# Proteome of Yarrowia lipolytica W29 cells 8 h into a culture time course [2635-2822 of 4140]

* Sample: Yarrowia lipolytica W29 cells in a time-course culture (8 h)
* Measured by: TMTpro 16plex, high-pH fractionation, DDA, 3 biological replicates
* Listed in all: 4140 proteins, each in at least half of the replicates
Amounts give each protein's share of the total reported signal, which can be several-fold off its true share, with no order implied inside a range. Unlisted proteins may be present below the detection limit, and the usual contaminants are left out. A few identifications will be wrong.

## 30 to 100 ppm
Note:Similar to BNA7 Kynurenine formamidase (Meyerozyma guilliermondii (strain ATCC 6260 / CBS 566 / DSM 6381 / JCM 1539 / NBRC 10279 / NRRL Y-324)) (BNA7); Note:Similar to CLP1 mRNA cleavage and polyadenylation factor CLP1 (Yarrowia lipolytica (strain CLIB 122 / E 150)) (CLP1); Note:Similar to HER2 Glutamyl-tRNA(Gln) amidotransferase subunit A, mitochondrial (Yarrowia lipolytica (strain CLIB 122 / E 150)) (HER2); Note:Similar to HIR3 Histone transcription regulator 3 homolog (Yarrowia lipolytica (strain CLIB 122 / E 150)) (HIR3); Note:Similar to MRH4 ATP-dependent RNA helicase MRH4, mitochondrial (Yarrowia lipolytica (strain CLIB 122 / E 150)) (MRH4); Note:Similar to NBP35 Cytosolic Fe-S cluster assembly factor NBP35 (Yarrowia lipolytica (strain CLIB 122 / E 150)) (NBP35); Note:Similar to NTE1 Lysophospholipase NTE1 (Yarrowia lipolytica (strain CLIB 122 / E 150)) (NTE1); Note:Similar to RNY1 Ribonuclease T2-like (Yarrowia lipolytica (strain CLIB 122 / E 150)) (RNY1); Note:Similar to RTT106 Histone chaperone RTT106 (Yarrowia lipolytica (strain CLIB 122 / E 150)) (RTT106).
Note:Similar to SUS1 Transcription and mRNA export factor SUS1 (Yarrowia lipolytica (strain CLIB 122 / E 150)) (SUS1); Note:Similar to TRM5 tRNA (guanine(37)-N(1))-methyltransferase (Yarrowia lipolytica (strain CLIB 122 / E 150)) (TRM5); Note:Similar to ung1 Uracil-DNA glycosylase (Schizosaccharomyces pombe (strain 972 / ATCC 24843)) (UNG1); Note:Protein of unknown function (YALI_ATCC20460_A000050.1); Note:Similar to L1 Polarized growth protein L1 (Phoma sp. (strain ATCC 20986 / MF5453)) (YALI_ATCC20460_A001520.1); Note:Similar to wis4 MAP kinase kinase kinase wis4 (Schizosaccharomyces pombe (strain 972 / ATCC 24843)) (YALI_ATCC20460_A001720.1); Note:Similar to GAA1 GPI transamidase component GAA1 (Saccharomyces cerevisiae (strain ATCC 204508 / S288c)) (YALI_ATCC20460_A002650.1); Note:Similar to BUD16 Putative pyridoxal kinase BUD16 (Saccharomyces cerevisiae (strain ATCC 204508 / S288c)) (YALI_ATCC20460_A002700.1); Note:Similar to san Probable N-acetyltransferase san (Drosophila melanogaster) (YALI_ATCC20460_A003310.1).
Note:Similar to KLP1 Kinesin heavy chain (Gibberella moniliformis) (YALI_ATCC20460_A003490.1); Note:Protein of unknown function (YALI_ATCC20460_A003870.1); Note:Similar to GEP4 Phosphatidylglycerophosphatase GEP4, mitochondrial (Saccharomyces cerevisiae (strain ATCC 204508 / S288c)) (YALI_ATCC20460_A004230.1); Note:Protein of unknown function (YALI_ATCC20460_A004880.1); Note:Similar to ycjY Uncharacterized protein YcjY (Escherichia coli (strain K12)) (YALI_ATCC20460_A005210.1); Note:Similar to YPL107W UPF0651 protein YPL107W, mitochondrial (Saccharomyces cerevisiae (strain ATCC 204508 / S288c)) (YALI_ATCC20460_A005790.1); Note:Similar to SEN1 Helicase SEN1 (Saccharomyces cerevisiae (strain ATCC 204508 / S288c)) (YALI_ATCC20460_A006070.1); Note:Similar to SPBP35G2.14 Pumilio domain-containing protein P35G2.14 (Schizosaccharomyces pombe (strain 972 / ATCC 24843)) (YALI_ATCC20460_A006190.1); Note:Similar to RTR1 RNA polymerase II subunit B1 CTD phosphatase RTR1 (Saccharomyces cerevisiae (strain ATCC 204508 / S288c)) (YALI_ATCC20460_B000100.1).
Note:Similar to YIR042C Uncharacterized protein YIR042C (Saccharomyces cerevisiae (strain ATCC 204508 / S288c)) (YALI_ATCC20460_B000670.1); Note:Similar to AIMP1 Aminoacyl tRNA synthase complex-interacting multifunctional protein 1 (Cricetulus griseus) (YALI_ATCC20460_B000690.1); Note:Similar to ZRG17 Protein ZRG17 (Saccharomyces cerevisiae (strain ATCC 204508 / S288c)) (YALI_ATCC20460_B001010.1); Note:Similar to ubr1 E3 ubiquitin-protein ligase ubr1 (Schizosaccharomyces pombe (strain 972 / ATCC 24843)) (YALI_ATCC20460_B001450.1); Note:Similar to SPBC15D4.02 Uncharacterized transcriptional regulatory protein C15D4.02 (Schizosaccharomyces pombe (strain 972 / ATCC 24843)) (YALI_ATCC20460_B001760.1); Note:Protein of unknown function (YALI_ATCC20460_B001800.1); Note:Similar to ENV7 Serine/threonine-protein kinase ENV7 (Saccharomyces cerevisiae (strain ATCC 204508 / S288c)) (YALI_ATCC20460_B001860.1); Note:Similar to MNR2 Manganese resistance protein MNR2 (Saccharomyces cerevisiae (strain ATCC 204508 / S288c)) (YALI_ATCC20460_B001980.1); Note:Similar to SCO2848 UPF0303 protein SCO2848 (Streptomyces coelicolor (strain ATCC BAA-471 / A3(2) / M145)) (YALI_ATCC20460_B002260.1).
Note:Similar to tug1 Tubulin gamma chain (Schizosaccharomyces japonicus) (YALI_ATCC20460_B002810.1); Note:Similar to orsE Dehydrogenase orsE (Emericella nidulans (strain FGSC A4 / ATCC 38163 / CBS 112.46 / NRRL 194 / M139)) (YALI_ATCC20460_B003220.1); Note:Protein of unknown function (YALI_ATCC20460_B003400.1); Note:Similar to mrpl20 Large ribosomal subunit protein mL58 (Neurospora crassa (strain ATCC 24698 / 74-OR23-1A / CBS 708.71 / DSM 1257 / FGSC 987)) (YALI_ATCC20460_B003480.1); Note:Similar to snu66 U4/U6.U5 tri-snRNP-associated protein snu66 (Schizosaccharomyces pombe (strain 972 / ATCC 24843)) (YALI_ATCC20460_B004120.1); Note:Similar to LCB5 Sphingoid long chain base kinase 5 (Saccharomyces cerevisiae (strain ATCC 204508 / S288c)) (YALI_ATCC20460_B004310.1); Note:Protein of unknown function (YALI_ATCC20460_B005200.1); Note:Similar to YDR514C Uncharacterized protein YDR514C (Saccharomyces cerevisiae (strain ATCC 204508 / S288c)) (YALI_ATCC20460_B005580.1); Note:Similar to DBF20 Serine/threonine-protein kinase DBF20 (Saccharomyces cerevisiae (strain ATCC 204508 / S288c)) (YALI_ATCC20460_B005590.1).
Note:Similar to taf5 Transcription initiation factor TFIID subunit 5 (Schizosaccharomyces pombe (strain 972 / ATCC 24843)) (YALI_ATCC20460_B005610.1); Note:Similar to PBS2 MAP kinase kinase PBS2 (Saccharomyces cerevisiae (strain ATCC 204508 / S288c)) (YALI_ATCC20460_B006350.1); Note:Protein of unknown function (YALI_ATCC20460_B006530.1); Note:Protein of unknown function (YALI_ATCC20460_B006790.1); Note:Similar to mtq1 Probable MRF1 mitochondrial N(5)-glutamine methyltransferase mtq1 (Schizosaccharomyces pombe (strain 972 / ATCC 24843)) (YALI_ATCC20460_B007090.1); Note:Protein of unknown function (YALI_ATCC20460_B007490.1); Note:Similar to ECM25 Protein ECM25 (Saccharomyces cerevisiae (strain ATCC 204508 / S288c)) (YALI_ATCC20460_B007750.1); Note:Similar to GPI16 GPI transamidase component GPI16 (Saccharomyces cerevisiae (strain ATCC 204508 / S288c)) (YALI_ATCC20460_B008400.1); Note:Similar to pmp31 Plasma membrane proteolipid 31 (Schizosaccharomyces pombe (strain 972 / ATCC 24843)) (YALI_ATCC20460_B008510.1).
Note:Similar to MRS3 Mitochondrial RNA-splicing protein MRS3 (Saccharomyces cerevisiae (strain ATCC 204508 / S288c)) (YALI_ATCC20460_B008810.1); Note:Protein of unknown function (YALI_ATCC20460_B009240.1); Note:Protein of unknown function (YALI_ATCC20460_B009380.1); YALI_ATCC20460_C000180.1; Note:Similar to SOD2 Na(+)/H(+) antiporter 1 (Zygosaccharomyces rouxii) (YALI_ATCC20460_C000300.1); Note:Similar to YOR296W Uncharacterized protein YOR296W (Saccharomyces cerevisiae (strain ATCC 204508 / S288c)) (YALI_ATCC20460_C000440.1); Note:Similar to ALG12 Dol-P-Man:Man(7)GlcNAc(2)-PP-Dol alpha-1,6-mannosyltransferase (Saccharomyces cerevisiae (strain ATCC 204508 / S288c)) (YALI_ATCC20460_C000920.1); Note:Similar to SUA7 Transcription initiation factor IIB (Kluyveromyces lactis (strain ATCC 8585 / CBS 2359 / DSM 70799 / NBRC 1267 / NRRL Y-1140 / WM37)) (YALI_ATCC20460_C000960.1); Note:Protein of unknown function (YALI_ATCC20460_C001950.1).
Note:Protein of unknown function (YALI_ATCC20460_C002060.1); Note:Similar to MSRB5 Peptide methionine sulfoxide reductase B5 (Arabidopsis thaliana) (YALI_ATCC20460_C002130.1); Note:Protein of unknown function (YALI_ATCC20460_C002190.1); Note:Protein of unknown function (YALI_ATCC20460_C002240.1); Note:Similar to SLC28A3 Solute carrier family 28 member 3 (Eptatretus stoutii) (YALI_ATCC20460_C002590.1); Note:Similar to SPAC25B8.08 Dilute domain-containing protein C25B8.08 (Schizosaccharomyces pombe (strain 972 / ATCC 24843)) (YALI_ATCC20460_C003100.1); Note:Protein of unknown function (YALI_ATCC20460_C003130.1); Note:Protein of unknown function (YALI_ATCC20460_C003870.1); Note:Protein of unknown function (YALI_ATCC20460_C004350.1).
Note:Similar to ileS Isoleucine--tRNA ligase (Cyanothece sp. (strain PCC 7425 / ATCC 29141)) (YALI_ATCC20460_C004370.1); Note:Protein of unknown function (YALI_ATCC20460_C006870.1); Note:Similar to GCN3 Translation initiation factor eIF2B subunit alpha (Saccharomyces cerevisiae (strain ATCC 204508 / S288c)) (YALI_ATCC20460_C006890.1); Note:Protein of unknown function (YALI_ATCC20460_C007420.1); Note:Protein of unknown function (YALI_ATCC20460_C007770.1); Note:Similar to B14D6.460 Replication factor C subunit 5 (Neurospora crassa (strain ATCC 24698 / 74-OR23-1A / CBS 708.71 / DSM 1257 / FGSC 987)) (YALI_ATCC20460_C008240.1); Note:Similar to sem-1 Putative 26S proteasome complex subunit sem-1 (Neurospora crassa (strain ATCC 24698 / 74-OR23-1A / CBS 708.71 / DSM 1257 / FGSC 987)) (YALI_ATCC20460_C008560.1); Note:Protein of unknown function (YALI_ATCC20460_C009090.1); Note:Similar to Fitm2 Acyl-coenzyme A diphosphatase FITM2 (Mus musculus) (YALI_ATCC20460_C009270.1).
Note:Protein of unknown function (YALI_ATCC20460_D000090.1); Note:Similar to ALR1 Magnesium transporter ALR1 (Saccharomyces cerevisiae (strain ATCC 204508 / S288c)) (YALI_ATCC20460_D000110.1); Note:Similar to ell1 RNA polymerase II elongation factor ell1 (Schizosaccharomyces pombe (strain 972 / ATCC 24843)) (YALI_ATCC20460_D000320.1); Note:Similar to ARL3 ADP-ribosylation factor-like protein 3 (Saccharomyces cerevisiae (strain ATCC 204508 / S288c)) (YALI_ATCC20460_D001230.1); Note:Similar to spg1 Septum-promoting GTP-binding protein 1 (Schizosaccharomyces pombe (strain 972 / ATCC 24843)) (YALI_ATCC20460_D001280.1); Note:Similar to gar1 D-galacturonate reductase (Hypocrea jecorina) (YALI_ATCC20460_D001610.1); Note:Similar to MTG2 GTPase MTG2, mitochondrial (Saccharomyces cerevisiae (strain ATCC 204508 / S288c)) (YALI_ATCC20460_D001840.1); Note:Protein of unknown function (YALI_ATCC20460_D002050.1); Note:Similar to fetC Iron transport multicopper oxidase fetC (Epichloe festucae (strain E2368)) (YALI_ATCC20460_D002950.1).
Note:Protein of unknown function (YALI_ATCC20460_D003030.1); Note:Protein of unknown function (YALI_ATCC20460_D003130.1); Note:Similar to SPBC9B6.07 Ribosomal RNA-processing protein 1 homolog (Schizosaccharomyces pombe (strain 972 / ATCC 24843)) (YALI_ATCC20460_D003570.1); Note:Protein of unknown function (YALI_ATCC20460_D003780.1); Note:Similar to SPAC15E1.02c UPF0591 membrane protein C15E1.02c (Schizosaccharomyces pombe (strain 972 / ATCC 24843)) (YALI_ATCC20460_D004070.1); Note:Protein of unknown function (YALI_ATCC20460_D004530.1); Note:Protein of unknown function (YALI_ATCC20460_D004540.1); Note:Similar to Cytb5 Cytochrome b5 (Candida tropicalis) (YALI_ATCC20460_D005010.1); Note:Similar to CAF17 Putative transferase CAF17, mitochondrial (Yarrowia lipolytica (strain CLIB 122 / E 150)) (YALI_ATCC20460_D006390.1).
Note:Similar to CTS1 Endochitinase (Saccharomyces cerevisiae (strain ATCC 204508 / S288c)) (YALI_ATCC20460_D009100.1); Note:Protein of unknown function (YALI_ATCC20460_D009110.1); Note:Protein of unknown function (YALI_ATCC20460_D009460.1); Note:Similar to SPCC1672.11c Probable cation-transporting ATPase C1672.11c (Schizosaccharomyces pombe (strain 972 / ATCC 24843)) (YALI_ATCC20460_D009490.1); Note:Similar to msk1 Lysine--tRNA ligase, mitochondrial (Schizosaccharomyces pombe (strain 972 / ATCC 24843)) (YALI_ATCC20460_D009650.1); Note:Similar to BUD2 Inhibitory regulator protein BUD2/CLA2 (Saccharomyces cerevisiae (strain ATCC 204508 / S288c)) (YALI_ATCC20460_D009780.1); Note:Similar to TAO3 Cell morphogenesis protein PAG1 (Saccharomyces cerevisiae (strain ATCC 204508 / S288c)) (YALI_ATCC20460_D009840.1); Note:Similar to kif7 Kinesin-like protein kif7 (Danio rerio) (YALI_ATCC20460_D009860.1); Note:Protein of unknown function (YALI_ATCC20460_D010190.1).
Note:Similar to ECM16 Probable ATP-dependent RNA helicase DHR1 (Saccharomyces cerevisiae (strain ATCC 204508 / S288c)) (YALI_ATCC20460_D010950.1); Note:Similar to SMF3 Iron transporter SMF3 (Saccharomyces cerevisiae (strain ATCC 204508 / S288c)) (YALI_ATCC20460_D011000.1); Note:Similar to YALI0D26906g FAS1 domain-containing protein YALI0D26906g (Yarrowia lipolytica (strain CLIB 122 / E 150)) (YALI_ATCC20460_D011040.1); Note:Protein of unknown function (YALI_ATCC20460_E000160.1); Note:Similar to ATG8 Autophagy-related protein 8 (Yarrowia lipolytica (strain CLIB 122 / E 150)) (YALI_ATCC20460_E001230.1); Note:Protein of unknown function (YALI_ATCC20460_E001610.1); Note:Similar to YJR124C Uncharacterized membrane protein YJR124C (Saccharomyces cerevisiae (strain ATCC 204508 / S288c)) (YALI_ATCC20460_E001750.1); Note:Similar to OAC1 Mitochondrial oxaloacetate transport protein (Saccharomyces cerevisiae (strain ATCC 204508 / S288c)) (YALI_ATCC20460_E001830.1); Note:Similar to HSL1 Serine/threonine-protein kinase HSL1 (Candida albicans (strain SC5314 / ATCC MYA-2876)) (YALI_ATCC20460_E002880.1).
Note:Similar to MCY1 Putative mitochondrial cysteine synthase (Saccharomyces cerevisiae (strain ATCC 204508 / S288c)) (YALI_ATCC20460_E003600.1); Note:Similar to dad-1 Dolichyl-diphosphooligosaccharide--protein glycosyltransferase subunit dad-1 (Caenorhabditis elegans) (YALI_ATCC20460_E003650.1); Note:Similar to gap1 GTPase-activating protein (Schizosaccharomyces pombe (strain 972 / ATCC 24843)) (YALI_ATCC20460_E003800.1); Note:Similar to STB2 Protein STB2 (Saccharomyces cerevisiae (strain ATCC 204508 / S288c)) (YALI_ATCC20460_E004100.1); Note:Similar to RAX1 Bud site selection protein RAX1 (Saccharomyces cerevisiae (strain ATCC 204508 / S288c)) (YALI_ATCC20460_E004290.1); Note:Protein of unknown function (YALI_ATCC20460_E004580.1); Note:Similar to MSC7 Putative aldehyde dehydrogenase-like protein YHR039C (Saccharomyces cerevisiae (strain ATCC 204508 / S288c)) (YALI_ATCC20460_E004700.1); Note:Similar to VAM3 Syntaxin VAM3 (Saccharomyces cerevisiae (strain ATCC 204508 / S288c)) (YALI_ATCC20460_E004910.1); Note:Similar to SNF5 SWI/SNF chromatin-remodeling complex subunit SNF5 (Saccharomyces cerevisiae (strain ATCC 204508 / S288c)) (YALI_ATCC20460_E005450.1).
Note:Similar to vsp-5 Sorting nexin-4 (Neurospora crassa (strain ATCC 24698 / 74-OR23-1A / CBS 708.71 / DSM 1257 / FGSC 987)) (YALI_ATCC20460_E005770.1); Note:Similar to PGS1 CDP-diacylglycerol--glycerol-3-phosphate 3-phosphatidyltransferase (Saccharomyces cerevisiae (strain ATCC 204508 / S288c)) (YALI_ATCC20460_E005860.1); Note:Similar to sfc1 Transcription factor tau subunit sfc1 (Schizosaccharomyces pombe (strain 972 / ATCC 24843)) (YALI_ATCC20460_E006050.1); Note:Similar to FBP26 Fructose-2,6-bisphosphatase (Saccharomyces cerevisiae (strain ATCC 204508 / S288c)) (YALI_ATCC20460_E007220.1); Note:Similar to taf11 Transcription initiation factor TFIID subunit 11 (Schizosaccharomyces pombe (strain 972 / ATCC 24843)) (YALI_ATCC20460_E007300.1); Note:Protein of unknown function (YALI_ATCC20460_E007330.1); Note:Protein of unknown function (YALI_ATCC20460_E008070.1); Note:Protein of unknown function (YALI_ATCC20460_E009100.1); Note:Similar to brf1 Transcription factor IIIB 60 kDa subunit (Schizosaccharomyces pombe (strain 972 / ATCC 24843)) (YALI_ATCC20460_E009880.1).
Note:Similar to SPAC2F3.16 Uncharacterized RING finger protein C2F3.16 (Schizosaccharomyces pombe (strain 972 / ATCC 24843)) (YALI_ATCC20460_E010420.1); Note:Similar to MNN10 Probable alpha-1,6-mannosyltransferase MNN10 (Saccharomyces cerevisiae (strain ATCC 204508 / S288c)) (YALI_ATCC20460_E010550.1); Note:Similar to OYE2 NADPH dehydrogenase 2 (Saccharomyces cerevisiae (strain ATCC 204508 / S288c)) (YALI_ATCC20460_E011170.1); Note:Similar to AOS1 DNA damage tolerance protein RHC31 (Saccharomyces cerevisiae (strain ATCC 204508 / S288c)) (YALI_ATCC20460_E011410.1); Note:Similar to KELP RNA polymerase II transcriptional coactivator KELP (Arabidopsis thaliana) (YALI_ATCC20460_E011750.1); Note:Similar to SSA4 Heat shock protein SSA4 (Saccharomyces cerevisiae (strain ATCC 204508 / S288c)) (YALI_ATCC20460_E012040.1); Note:Similar to BPL1 Biotin--protein ligase (Saccharomyces cerevisiae (strain ATCC 204508 / S288c)) (YALI_ATCC20460_E012450.1); Note:Similar to SPCC550.01c Coiled-coil-helix-coiled-coil-helix domain-containing protein C550.01c (Schizosaccharomyces pombe (strain 972 / ATCC 24843)) (YALI_ATCC20460_E012470.1); Note:Similar to TRM1 tRNA (guanine(26)-N(2))-dimethyltransferase, mitochondrial (Saccharomyces cerevisiae (strain ATCC 204508 / S288c)) (YALI_ATCC20460_E012530.1).
Note:Similar to MAC1 Metal-binding activator 1 (Candida albicans (strain SC5314 / ATCC MYA-2876)) (YALI_ATCC20460_E012970.1); Note:Protein of unknown function (YALI_ATCC20460_E013000.1); Note:Similar to spt7 Transcriptional activator spt7 (Schizosaccharomyces pombe (strain 972 / ATCC 24843)) (YALI_ATCC20460_E013170.1); Note:Similar to KGD4 Alpha-ketoglutarate dehydrogenase subunit 4, mitochondrial (Chaetomium thermophilum (strain DSM 1495 / CBS 144.50 / IMI 039719)) (YALI_ATCC20460_E013370.1); Note:Similar to KIC1 Serine/threonine-protein kinase KIC1 (Saccharomyces cerevisiae (strain ATCC 204508 / S288c)) (YALI_ATCC20460_E014050.1); Note:Protein of unknown function (YALI_ATCC20460_E014240.1); Note:Protein of unknown function (YALI_ATCC20460_E014280.1); Note:Similar to ERV29 ER-derived vesicles protein ERV29 (Saccharomyces cerevisiae (strain ATCC 204508 / S288c)) (YALI_ATCC20460_F000950.1); Note:Similar to udk Uridine kinase (Deinococcus deserti (strain DSM 17065 / CIP 109153 / LMG 22923 / VCD115)) (YALI_ATCC20460_F001190.1).
Note:Similar to COX9 Cytochrome c oxidase subunit 9, mitochondrial (Eremothecium gossypii (strain ATCC 10895 / CBS 109.51 / FGSC 9923 / NRRL Y-1056)) (YALI_ATCC20460_F001850.1); Note:Protein of unknown function (YALI_ATCC20460_F002050.1); Note:Similar to MCM2 DNA replication licensing factor MCM2 (Saccharomyces cerevisiae (strain ATCC 204508 / S288c)) (YALI_ATCC20460_F002070.1); Note:Similar to FAF1 Protein FAF1 (Saccharomyces cerevisiae (strain ATCC 204508 / S288c)) (YALI_ATCC20460_F002240.1); Note:Protein of unknown function (YALI_ATCC20460_F002280.1); Note:Protein of unknown function (YALI_ATCC20460_F003260.1); Note:Protein of unknown function (YALI_ATCC20460_F003460.1); Note:Protein of unknown function (YALI_ATCC20460_F003690.1); Note:Similar to RSN1 Uncharacterized protein RSN1 (Saccharomyces cerevisiae (strain ATCC 204508 / S288c)) (YALI_ATCC20460_F004470.1).
Note:Similar to ERG25 C-4 methylsterol oxidase (Candida albicans (strain SC5314 / ATCC MYA-2876)) (YALI_ATCC20460_F004770.1); Note:Similar to DET1 Broad-range acid phosphatase DET1 (Saccharomyces cerevisiae (strain ATCC 204508 / S288c)) (YALI_ATCC20460_F004970.1); Note:Protein of unknown function (YALI_ATCC20460_F005250.1); Note:Similar to ZDS1 Protein ZDS1 (Saccharomyces cerevisiae (strain ATCC 204508 / S288c)) (YALI_ATCC20460_F005380.1); Note:Similar to TFA2 Transcription initiation factor IIE subunit beta (Saccharomyces cerevisiae (strain ATCC 204508 / S288c)) (YALI_ATCC20460_F006010.1); Note:Similar to NOB1 20S-pre-rRNA D-site endonuclease NOB1 (Saccharomyces cerevisiae (strain ATCC 204508 / S288c)) (YALI_ATCC20460_F006600.1); Note:Similar to cog-6 Conserved oligomeric Golgi complex subunit 6 (Neurospora crassa (strain ATCC 24698 / 74-OR23-1A / CBS 708.71 / DSM 1257 / FGSC 987)) (YALI_ATCC20460_F006860.1); Note:Similar to HAP3 Transcriptional activator HAP3 (Saccharomyces cerevisiae (strain ATCC 204508 / S288c)) (YALI_ATCC20460_F007100.1); Note:Protein of unknown function (YALI_ATCC20460_F008290.1).
Note:Similar to SPAC4G8.07c tRNA (uracil(54)-C(5))-methyltransferase (Schizosaccharomyces pombe (strain 972 / ATCC 24843)) (YALI_ATCC20460_F008480.1); Note:Similar to MCD4 GPI ethanolamine phosphate transferase 1 (Yarrowia lipolytica (strain CLIB 122 / E 150)) (YALI_ATCC20460_F008670.1); Note:Similar to NCE103 Carbonic anhydrase (Candida albicans (strain SC5314 / ATCC MYA-2876)) (YALI_ATCC20460_F009050.1); Note:Similar to Shq1 Protein SHQ1 homolog (Mus musculus) (YALI_ATCC20460_F009340.1); Note:Similar to FCA1 Cytosine deaminase (Candida albicans (strain SC5314 / ATCC MYA-2876)) (YALI_ATCC20460_F009520.1); Note:Similar to TRM61 tRNA (adenine(58)-N(1))-methyltransferase catalytic subunit TRM61 (Yarrowia lipolytica (strain CLIB 122 / E 150)) (YALI_ATCC20460_F009620.1); Note:Protein of unknown function (YALI_ATCC20460_F010330.1); Note:Protein of unknown function (YALI_ATCC20460_F010770.1); Note:Similar to rnhA Ribonuclease H (Clostridium botulinum (strain ATCC 19397 / Type A)) (YALI_ATCC20460_F010800.1).
Note:Similar to FMP10 Uncharacterized mitochondrial membrane protein FMP10 (Saccharomyces cerevisiae (strain ATCC 204508 / S288c)) (YALI_ATCC20460_F010900.1); Note:Similar to cya-4 Cytochrome c oxidase subunit 5, mitochondrial (Neurospora crassa (strain ATCC 24698 / 74-OR23-1A / CBS 708.71 / DSM 1257 / FGSC 987)) (YALI_ATCC20460_F011210.1); Note:Similar to vps902 Vacuolar protein sorting-associated protein 9b (Schizosaccharomyces pombe (strain 972 / ATCC 24843)) (YALI_ATCC20460_F011580.1); Note:Similar to PFK26 6-phosphofructo-2-kinase 1 (Saccharomyces cerevisiae (strain ATCC 204508 / S288c)) (YALI_ATCC20460_F011710.1); Note:Protein of unknown function (YALI_ATCC20460_F012320.1); Note:Similar to ARL1 ADP-ribosylation factor-like protein 1 (Saccharomyces cerevisiae (strain ATCC 204508 / S288c)) (YALI_ATCC20460_F012850.1); Note:Similar to DAO1 D-amino-acid oxidase (Trigonopsis variabilis) (YALI_ATCC20460_F013050.1); Note:Similar to YPI1 Type 1 phosphatases regulator YPI1 (Yarrowia lipolytica (strain CLIB 122 / E 150)) (YPI1).